**LOC101260070 Glycine cleavage system P protein, Solanum lycopersicum**

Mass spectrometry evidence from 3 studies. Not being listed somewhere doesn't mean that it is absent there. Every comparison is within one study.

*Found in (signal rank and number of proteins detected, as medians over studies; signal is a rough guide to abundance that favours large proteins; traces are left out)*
- stamen  rank 120 of 2100 (1 study)
- leaf  rank 130 of 2100 (1 study)

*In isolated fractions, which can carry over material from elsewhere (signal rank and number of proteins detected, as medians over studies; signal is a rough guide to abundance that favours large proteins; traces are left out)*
- phloem exudate  rank 390 of 1900 (1 study)